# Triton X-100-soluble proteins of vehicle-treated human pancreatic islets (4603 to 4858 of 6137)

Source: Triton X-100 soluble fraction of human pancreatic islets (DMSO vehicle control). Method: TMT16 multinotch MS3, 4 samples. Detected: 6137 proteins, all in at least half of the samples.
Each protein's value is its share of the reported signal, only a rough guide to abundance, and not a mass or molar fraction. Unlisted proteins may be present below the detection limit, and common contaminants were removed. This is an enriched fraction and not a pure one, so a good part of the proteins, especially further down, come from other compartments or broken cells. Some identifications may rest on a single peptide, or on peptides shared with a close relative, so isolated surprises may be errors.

| gene | name | abundance (ppm) | usual location |
| --- | --- | --- | --- |
| RNF167 | E3 ubiquitin-protein ligase RNF167 | 10 | lysosome and endosome membrane |
| HSF1 | Heat shock factor protein 1 | 10 | nucleus and cytoplasm |
| CECR2 | Chromatin remodeling regulator CECR2 | 10 | nucleus |
| LRRC1 | Leucine-rich repeat-containing protein 1 | 10 | cytoplasm and membrane |
| ACTR3B | Actin-related protein 3B | 10 | cytoplasm and cytoskeleton |
| PDK1 | [Pyruvate dehydrogenase (acetyl-transferring)] kinase isozyme 1, mitochondrial | 10 | mitochondrion |
| FHL2 | Four and a half LIM domains protein 2 | 10 | cytoplasm and nucleus |
| IMPACT | Protein IMPACT | 10 | cytoplasm |
| TNFRSF12A | Tumor necrosis factor receptor superfamily member 12A | 10 | membrane |
| ARHGAP18 | Rho GTPase-activating protein 18 | 10 | cytoplasm |
| ARHGEF11 | Rho guanine nucleotide exchange factor 11 | 10 | cytoplasm and membrane |
| EXOSC8 | Exosome complex component RRP43 | 10 | cytoplasm and nucleus |
| C2CD2L | Phospholipid transfer protein C2CD2L | 10 | endoplasmic reticulum and cell membrane |
| FAM8A1 | Protein FAM8A1 | 10 | membrane |
| TRMT61B | tRNA (adenine(58)-N(1))-methyltransferase, mitochondrial | 10 | mitochondrion |
| CMC2 | COX assembly mitochondrial protein 2 homolog | 10 | mitochondrion |
| PLXNC1 | Plexin-C1 | 10 | membrane |
| CUL7 | Cullin-7 | 10 | cytoplasm and cytoskeleton |
| DNMT1 | DNA (cytosine-5)-methyltransferase 1 | 10 | nucleus |
| APOA2 | Apolipoprotein A-II | 10 | secreted |
| RIOX2 | Ribosomal oxygenase 2 | 10 | nucleus and nucleolus |
| SIPA1L3 | Signal-induced proliferation-associated 1-like protein 3 | 10 | apical cell membrane |
| EIF1AX | Eukaryotic translation initiation factor 1A, X-chromosomal | 10 | cytoplasm |
| SFXN5 | Sideroflexin-5 | 10 | mitochondrion |
| MRPL42 | Large ribosomal subunit protein mL42 | 10 | mitochondrion |
| BCL10 | B-cell lymphoma/leukemia 10 | 10 | cytoplasm and perinuclear region |
| RHOB | Rho-related GTP-binding protein RhoB | 10 | late endosome membrane and cell membrane |
| GXYLT1 | Glucoside xylosyltransferase 1 | 10 | membrane |
| HLTF | Helicase-like transcription factor | 10 | cytoplasm and nucleus |
| GPR180 | Integral membrane protein GPR180 | 10 | membrane |
| STARD13 | StAR-related lipid transfer protein 13 | 10 | cytoplasm and membrane |
| ANGPTL2 | Angiopoietin-related protein 2 | 10 | secreted |
| SNUPN | Snurportin-1 | 10 | nucleus and cytoplasm |
| NAA35 | N-alpha-acetyltransferase 35, NatC auxiliary subunit | 10 | cytoplasm |
| WDR59 | GATOR2 complex protein WDR59 | 10 | lysosome |
| TM7SF2 | Delta(14)-sterol reductase TM7SF2 | 10 | microsome membrane and endoplasmic reticulum |
| TRMT5 | tRNA (guanine(37)-N(1))-methyltransferase | 10 | mitochondrion and nucleus |
| ATG9A | Autophagy-related protein 9A | 10 | preautophagosomal structure membrane and cytoplasmic vesicle |
| DENND10 | DENN domain-containing protein 10 | 10 | late endosome |
| EDARADD | Ectodysplasin-A receptor-associated adapter protein | 10 | cytoplasm |
| ORC2 | Origin recognition complex subunit 2 | 10 | nucleus |
| FRYL | Protein furry homolog-like | 10 |  |
| RAPGEF6 | Rap guanine nucleotide exchange factor 6 | 10 | cytoplasm and cell membrane |
| SLC15A4 | Solute carrier family 15 member 4 | 10 | lysosome and endosome membrane |
| SLC17A5 | Sialin | 10 | basolateral cell membrane and cytoplasmic vesicle |
| QKI | KH domain-containing RNA-binding protein QKI | 10 | nucleus and cytoplasm |
| TRIM3 | Tripartite motif-containing protein 3 | 10 | cytoplasm and early endosome |
| CROT | Peroxisomal carnitine O-octanoyltransferase | 10 | peroxisome |
| LIN7A | Protein lin-7 homolog A | 10 | cell membrane and basolateral cell membrane |
| MAP4K5 | Mitogen-activated protein kinase kinase kinase kinase 5 | 10 | cytoplasm |
| OCLN | Occludin | 10 | cell membrane and cell junction |
| STARD3NL | STARD3 N-terminal-like protein | 9.9 | late endosome membrane |
| RPAIN | RPA-interacting protein | 9.9 | cytoplasm and nucleus |
| BICD1 | Protein bicaudal D homolog 1 | 9.9 | Golgi |
| LCN2 | Neutrophil gelatinase-associated lipocalin | 9.9 | secreted and cytoplasmic granule lumen |
| TRMT1L | tRNA (guanine(27)-N(2))-dimethyltransferase | 9.9 | nucleus and nucleolus |
| SAP18 | Histone deacetylase complex subunit SAP18 | 9.9 | nucleus and cytoplasm |
| WDR18 | WD repeat-containing protein 18 | 9.9 | nucleus and nucleolus |
| SGSH | N-sulphoglucosamine sulphohydrolase | 9.9 | lysosome |
| HERPUD1 | Homocysteine-responsive endoplasmic reticulum-resident ubiquitin-like domain member 1 protein | 9.9 | endoplasmic reticulum |
| CHCHD1 | Small ribosomal subunit protein mS37 | 9.9 | mitochondrion and nucleus |
| PARN | Poly(A)-specific ribonuclease PARN | 9.9 | nucleus and cytoplasm |
| PRNP | Major prion protein | 9.9 | cell membrane and Golgi |
| PSMG2 | Proteasome assembly chaperone 2 | 9.9 | nucleus |
| ARX | Homeobox protein ARX | 9.8 | nucleus |
| ATL2 | Atlastin-2 | 9.8 | endoplasmic reticulum |
| WDR41 | WD repeat-containing protein 41 | 9.8 | cytoplasm |
| COL4A1 | Collagen alpha-1(IV) chain | 9.8 | secreted and extracellular space |
| INTS3 | Integrator complex subunit 3 | 9.8 | nucleus and cytoplasm |
| RNASE4 | Ribonuclease 4 | 9.8 | secreted |
| BTBD8 | BTB/POZ domain-containing protein 8 | 9.8 | cell projection and axon |
| TTC33 | Tetratricopeptide repeat protein 33 | 9.8 |  |
| MSRA | Mitochondrial peptide methionine sulfoxide reductase | 9.8 | mitochondrion and cytoplasm |
| SLC1A5 | Neutral amino acid transporter B(0) | 9.7 | cell membrane and melanosome |
| PPP2R2D | Serine/threonine-protein phosphatase 2A 55 kDa regulatory subunit B delta isoform | 9.7 | cytoplasm |
| ANGEL1 | Protein angel homolog 1 | 9.7 |  |
| CCPG1 | Cell cycle progression protein 1 | 9.7 | cytoplasmic granule membrane |
| ELAVL4 | ELAV-like protein 4 | 9.7 | cytoplasm and perikaryon |
| TEX2 | Testis-expressed protein 2 | 9.7 | endoplasmic reticulum and nucleus |
| SPIN1 | Spindlin-1 | 9.7 | nucleus and nucleolus |
| PECR | Peroxisomal trans-2-enoyl-CoA reductase | 9.7 | peroxisome |
| LACTB | Serine beta-lactamase-like protein LACTB, mitochondrial | 9.7 | mitochondrion |
| RAB15 | Ras-related protein Rab-15 | 9.7 | cell membrane |
| DDX47 | Probable ATP-dependent RNA helicase DDX47 | 9.7 | nucleus and nucleolus |
| PARP12 | Protein mono-ADP-ribosyltransferase PARP12 | 9.7 | nucleus and Golgi |
| USP16 | Ubiquitin carboxyl-terminal hydrolase 16 | 9.7 | nucleus and cytoplasm |
| CREBBP | CREB-binding protein | 9.7 | cytoplasm and nucleus |
| REPIN1 | DNA-binding protein REPIN1 | 9.6 | nucleus and cytoplasm |
| TTF1 | Transcription termination factor 1 | 9.6 | nucleus and nucleolus |
| MBD2 | Methyl-CpG-binding domain protein 2 | 9.6 | nucleus and chromosome |
| CARD11 | Caspase recruitment domain-containing protein 11 | 9.6 | cytoplasm and membrane raft |
| AVL9 | Late secretory pathway protein AVL9 homolog | 9.6 | recycling endosome and membrane |
| ARSL | Arylsulfatase L | 9.6 | Golgi |
| CDK2 | Cyclin-dependent kinase 2 | 9.6 | cytoplasm and cytoskeleton |
| SAMD9 | Sterile alpha motif domain-containing protein 9 | 9.6 | cytoplasm |
| PTPN12 | Tyrosine-protein phosphatase non-receptor type 12 | 9.6 | cytoplasm and cell junction |
| ACACB | Acetyl-CoA carboxylase 2 | 9.5 | mitochondrion |
| PPARD | Peroxisome proliferator-activated receptor delta | 9.5 | nucleus |
| PHYH | Phytanoyl-CoA dioxygenase, peroxisomal | 9.5 | peroxisome |
| ETNK1 | Ethanolamine kinase 1 | 9.5 | cytoplasm |
| RNF14 | E3 ubiquitin-protein ligase RNF14 | 9.5 | cytoplasm and nucleus |
| RAB28 | Ras-related protein Rab-28 | 9.5 | cell membrane and cytoplasm |
| GALNT1 | Polypeptide N-acetylgalactosaminyltransferase 1 | 9.5 | Golgi and secreted |
| RSL1D1 | Ribosomal L1 domain-containing protein 1 | 9.5 | nucleus and nucleolus |
| ATXN7L3B | Ataxin-7-like protein 3B | 9.5 | cytoplasm |
| NEK7 | Serine/threonine-protein kinase Nek7 | 9.5 | nucleus and cytoplasm |
| TGFB1 | Transforming growth factor beta-1 proprotein | 9.5 | secreted and extracellular space |
| PDE3B | cGMP-inhibited 3',5'-cyclic phosphodiesterase 3B | 9.5 | membrane |
| ADSS1 | Adenylosuccinate synthetase isozyme 1 | 9.5 | cytoplasm |
| BIRC6 | Dual E2 ubiquitin-conjugating enzyme/E3 ubiquitin-protein ligase BIRC6 | 9.4 | Golgi and endosome |
| GPRC5C | G-protein coupled receptor family C group 5 member C | 9.4 | cell membrane and cytoplasmic vesicle membrane |
| HEMK2 | Methyltransferase HEMK2 | 9.4 | nucleus |
| NAT10 | RNA cytidine acetyltransferase | 9.4 | nucleus and nucleolus |
| JUNB | Transcription factor JunB | 9.4 | nucleus |
| ELMO3 | Engulfment and cell motility protein 3 | 9.4 | cytoplasm |
| NOP9 | Nucleolar protein 9 | 9.4 |  |
| S100A14 | Protein S100-A14 | 9.4 | cytoplasm |
| FAM3A | Protein FAM3A | 9.4 | secreted |
| SDC2 | Syndecan-2 | 9.4 | membrane |
| C1orf198 | Uncharacterized protein C1orf198 | 9.4 | cytoplasm |
| GPRASP2 | G-protein coupled receptor-associated sorting protein 2 | 9.4 |  |
| CNOT9 | CCR4-NOT transcription complex subunit 9 | 9.4 | nucleus and cytoplasm |
| RASIP1 | Ras-interacting protein 1 | 9.4 | cytoplasm and perinuclear region |
| FBL | rRNA 2'-O-methyltransferase fibrillarin | 9.4 | nucleus and nucleolus |
| HHATL | Protein-cysteine N-palmitoyltransferase HHAT-like protein | 9.3 | endoplasmic reticulum |
| SMARCA1 | SWI/SNF-related matrix-associated actin-dependent regulator of chromatin subfamily A member 1 | 9.3 | nucleus and chromosome |
| TP53I3 | Quinone oxidoreductase PIG3 | 9.3 |  |
| SEZ6L | Seizure 6-like protein | 9.3 | endoplasmic reticulum |
| SDK1 | Protein sidekick-1 | 9.3 | cell membrane and synapse |
| USP19 | Ubiquitin carboxyl-terminal hydrolase 19 | 9.3 | endoplasmic reticulum |
| TRMT2A | tRNA (uracil-5-)-methyltransferase homolog A | 9.3 | cytoplasm and cytosol |
| ABHD13 | Protein ABHD13 | 9.3 | membrane |
| FASTKD5 | FAST kinase domain-containing protein 5, mitochondrial | 9.3 | mitochondrion |
| GFER | FAD-linked sulfhydryl oxidase ALR | 9.3 | mitochondrion and cytoplasm |
| YIPF3 | Protein YIPF3 | 9.3 | cell membrane and cytoplasm |
| AGR2 | Anterior gradient protein 2 homolog | 9.3 | secreted and endoplasmic reticulum |
| PDZD11 | PDZ domain-containing protein 11 | 9.3 | secreted and cytoplasm |
| SLC35A1 | CMP-sialic acid transporter | 9.3 | Golgi |
| SH3PXD2A | SH3 and PX domain-containing protein 2A | 9.3 | cytoplasm and cell projection |
| RBM27 | RNA-binding protein 27 | 9.3 | cytoplasm and nucleus |
| RETREG3 | Reticulophagy regulator 3 | 9.2 | endoplasmic reticulum |
| HACD2 | Very-long-chain (3R)-3-hydroxyacyl-CoA dehydratase 2 | 9.2 | endoplasmic reticulum |
| ALG11 | GDP-Man:Man(3)GlcNAc(2)-PP-Dol alpha-1,2-mannosyltransferase | 9.2 | endoplasmic reticulum |
| ST8SIA3 | Alpha-N-acetylneuraminate alpha-2,8-sialyltransferase ST8SIA3 | 9.2 | Golgi |
| SLC44A2 | Choline transporter-like protein 2 | 9.2 | cell membrane and mitochondrion |
| MRPL34 | Large ribosomal subunit protein bL34m | 9.2 | mitochondrion |
| CTSO | Cathepsin O | 9.2 | lysosome |
| CTSF | Cathepsin F | 9.2 | lysosome |
| UGGT2 | UDP-glucose:glycoprotein glucosyltransferase 2 | 9.2 | endoplasmic reticulum |
| EVL | Ena/VASP-like protein | 9.2 | cytoplasm and cytoskeleton |
| HDAC3 | Histone deacetylase 3 | 9.2 | nucleus and chromosome |
| LENG8 | Leukocyte receptor cluster member 8 | 9.2 |  |
| TMEM184C | Transmembrane protein 184C | 9.2 | membrane |
| POLR3D | DNA-directed RNA polymerase III subunit RPC4 | 9.1 | nucleus |
| VEZT | Vezatin | 9.1 | cell membrane and cell projection |
| PRPF3 | U4/U6 small nuclear ribonucleoprotein Prp3 | 9.1 | nucleus |
| CRTC2 | CREB-regulated transcription coactivator 2 | 9.1 | cytoplasm and nucleus |
| TBC1D10A | TBC1 domain family member 10A | 9.1 | cell projection and microvillus |
| PSMG3 | Proteasome assembly chaperone 3 | 9.1 |  |
| SURF2 | Surfeit locus protein 2 | 9.1 |  |
| SIK3 | Serine/threonine-protein kinase SIK3 | 9.1 | cytoplasm |
| PRKAB1 | 5'-AMP-activated protein kinase subunit beta-1 | 9.1 |  |
| TSPYL5 | Testis-specific Y-encoded-like protein 5 | 9.1 |  |
| PCID2 | PCI domain-containing protein 2 | 9.1 | cytoplasm and nucleus |
| ARRB1 | Beta-arrestin-1 | 9 | cytoplasm and nucleus |
| FOXO3 | Forkhead box protein O3 | 9 | cytoplasm and cytosol |
| VEZF1 | Vascular endothelial zinc finger 1 | 9 | nucleus |
| RAB17 | Ras-related protein Rab-17 | 9 | recycling endosome membrane and melanosome |
| RNF31 | E3 ubiquitin-protein ligase RNF31 | 9 | cytoplasm |
| SETX | Probable helicase senataxin | 9 | nucleus and nucleoplasm |
| S100A1 | Protein S100-A1 | 9 | cytoplasm and sarcoplasmic reticulum |
| PIP4P2 | Type 2 phosphatidylinositol 4,5-bisphosphate 4-phosphatase | 9 | late endosome membrane and lysosome |
| B4GALNT3 | Beta-1,4-N-acetylgalactosaminyltransferase 3 | 9 | Golgi |
| NR0B1 | Nuclear receptor subfamily 0 group B member 1 | 9 | nucleus and cytoplasm |
| LSM14B | Protein LSM14 homolog B | 9 | cytoplasm and cytoplasmic ribonucleoprotein granule |
| RIMOC1 | RAB7A-interacting MON1-CCZ1 complex subunit 1 | 9 | cytoplasm and cytosol |
| PACSIN1 | Protein kinase C and casein kinase substrate in neurons protein 1 | 8.9 | cytoplasm and cell projection |
| OXR1 | Oxidation resistance protein 1 | 8.9 | mitochondrion |
| NAA30 | N-alpha-acetyltransferase 30 | 8.9 | cytoplasm and nucleus |
| GEMIN6 | Gem-associated protein 6 | 8.9 | nucleus and nucleoplasm |
| TXLNG | Gamma-taxilin | 8.9 | nucleus and cytoplasm |
| PACSIN3 | Protein kinase C and casein kinase substrate in neurons protein 3 | 8.9 | cytoplasm and cell membrane |
| SMARCA4 | SWI/SNF-related matrix-associated actin-dependent regulator of chromatin subfamily A member 4 | 8.9 | nucleus |
| LUZP1 | Leucine zipper protein 1 | 8.9 | cytoplasm and cytoskeleton |
| MSH3 | DNA mismatch repair protein Msh3 | 8.9 |  |
| TMEM259 | Membralin | 8.9 | endoplasmic reticulum |
| REPS1 | RalBP1-associated Eps domain-containing protein 1 | 8.9 | membrane and clathrin-coated pit |
| PLCG2 | 1-phosphatidylinositol 4,5-bisphosphate phosphodiesterase gamma-2 | 8.9 | membrane raft |
| DYNC2H1 | Cytoplasmic dynein 2 heavy chain 1 | 8.8 | cytoplasm and cytoskeleton |
| LIPE | Hormone-sensitive lipase | 8.8 | cell membrane and membrane |
| TUBA8 | Tubulin alpha-8 chain | 8.8 | cytoplasm and cytoskeleton |
| GPATCH8 | G patch domain-containing protein 8 | 8.8 |  |
| LYRM1 | LYR motif-containing protein 1 | 8.8 | nucleus |
| SLC35G2 | Solute carrier family 35 member G2 | 8.8 | cell membrane and cytoplasmic vesicle |
| C6orf47 | Uncharacterized protein C6orf47 | 8.8 |  |
| PNISR | Arginine/serine-rich protein PNISR | 8.8 | nucleus |
| PLCB3 | 1-phosphatidylinositol 4,5-bisphosphate phosphodiesterase beta-3 | 8.8 | cytoplasm and membrane |
| PIK3R1 | Phosphatidylinositol 3-kinase regulatory subunit alpha | 8.8 |  |
| CCDC43 | Coiled-coil domain-containing protein 43 | 8.8 |  |
| INTS13 | Integrator complex subunit 13 | 8.8 | nucleus and cytoplasm |
| ZC3HAV1L | Zinc finger CCCH-type antiviral protein 1-like | 8.8 |  |
| LAMA5 | Laminin subunit alpha-5 | 8.8 | secreted and extracellular space |
| GDPGP1 | GDP-D-glucose phosphorylase 1 | 8.8 | cytoplasm |
| FAM185A | Protein FAM185A | 8.8 |  |
| GGT7 | Glutathione hydrolase 7 | 8.8 | membrane |
| PROCR | Endothelial protein C receptor | 8.8 | membrane |
| MYO5B | Unconventional myosin-Vb | 8.7 | cytoplasm |
| TIMM23 | Mitochondrial import inner membrane translocase subunit Tim23 | 8.7 | mitochondrion |
| PFKFB3 | 6-phosphofructo-2-kinase/fructose-2,6-bisphosphatase 3 | 8.7 |  |
| SFT2D2 | Vesicle transport protein SFT2B | 8.7 | membrane |
| CD55 | Complement decay-accelerating factor | 8.7 | cell membrane and secreted |
| CD74 | HLA class II histocompatibility antigen gamma chain | 8.7 | cell membrane and endoplasmic reticulum |
| DHX32 | Putative pre-mRNA-splicing factor ATP-dependent RNA helicase DHX32 | 8.7 | nucleus and mitochondrion |
| TMEM141 | Transmembrane protein 141 | 8.7 | membrane |
| CEACAM7 | Cell adhesion molecule CEACAM7 | 8.7 | cell membrane and apical cell membrane |
| FGA | Fibrinogen alpha chain | 8.7 | secreted |
| SCAF8 | SR-related and CTD-associated factor 8 | 8.7 | nucleus |
| BICD2 | Protein bicaudal D homolog 2 | 8.7 | Golgi and cytoplasm |
| FAM135A | Protein FAM135A | 8.7 |  |
| ELF1 | ETS-related transcription factor Elf-1 | 8.6 | nucleus |
| IFT20 | Intraflagellar transport protein 20 homolog | 8.6 | Golgi and cytoplasm |
| ABCC1 | Multidrug resistance-associated protein 1 | 8.6 | cell membrane and basolateral cell membrane |
| PTRH1 | Peptidyl-tRNA hydrolase | 8.6 |  |
| POU2F2 | POU domain, class 2, transcription factor 2 | 8.6 | cytoplasm and nucleus |
| NAA16 | N-alpha-acetyltransferase 16, NatA auxiliary subunit | 8.6 |  |
| DHPS | Deoxyhypusine synthase | 8.6 |  |
| PPIP5K2 | Inositol hexakisphosphate and diphosphoinositol-pentakisphosphate kinase 2 | 8.6 | cytoplasm and cytosol |
| MTFP1 | Mitochondrial fission process protein 1 | 8.6 | mitochondrion |
| JAK1 | Tyrosine-protein kinase JAK1 | 8.6 | endomembrane system |
| PGAM2 | Phosphoglycerate mutase 2 | 8.6 |  |
| VMA12 | Vacuolar ATPase assembly protein VMA12 | 8.6 | cytoplasmic vesicle and copi-coated vesicle membrane |
| SIDT1 | SID1 transmembrane family member 1 | 8.6 | membrane |
| C1orf174 | UPF0688 protein C1orf174 | 8.6 | nucleus |
| NFYB | Nuclear transcription factor Y subunit beta | 8.6 | nucleus |
| FRY | Protein furry homolog | 8.5 | cytoplasm and cytoskeleton |
| CDKN2A | Cyclin-dependent kinase inhibitor 2A | 8.5 | cytoplasm and nucleus |
| VRK1 | Serine/threonine-protein kinase VRK1 | 8.5 | nucleus and cytoplasm |
| ARID1B | AT-rich interactive domain-containing protein 1B | 8.5 | nucleus |
| PRCC | Proline-rich protein PRCC | 8.5 | nucleus |
| DNAAF5 | Dynein axonemal assembly factor 5 | 8.5 | cytoplasm and dynein axonemal particle |
| KAT8 | Histone acetyltransferase KAT8 | 8.5 | nucleus and chromosome |
| IFT81 | Intraflagellar transport protein 81 homolog | 8.5 | cell projection and cilium |
| H1-5 | Histone H1.5 | 8.5 | nucleus and chromosome |
| CIC | Protein capicua homolog | 8.5 | nucleus |
| RXRB | Retinoic acid receptor RXR-beta | 8.5 | nucleus and cytoplasm |
| MT-ND1 | NADH-ubiquinone oxidoreductase chain 1 | 8.5 | mitochondrion |
| MAP6 | Microtubule-associated protein 6 | 8.5 | cytoplasm and cytoskeleton |
| CASKIN2 | Caskin-2 | 8.4 | cytoplasm |
| FNTB | Protein farnesyltransferase subunit beta | 8.4 |  |
| MARK1 | Serine/threonine-protein kinase MARK1 | 8.4 | cell membrane and cytoplasm |
| POMT2 | Protein O-mannosyl-transferase 2 | 8.4 | endoplasmic reticulum |
| PIGR | Polymeric immunoglobulin receptor | 8.4 | cell membrane and secreted |
| NACC1 | Nucleus accumbens-associated protein 1 | 8.4 | nucleus and cytoplasm |
| PSEN1 | Presenilin-1 | 8.4 | endoplasmic reticulum and Golgi |
| TBC1D22A | TBC1 domain family member 22A | 8.4 |  |
| SMIM12 | Small integral membrane protein 12 | 8.3 | membrane |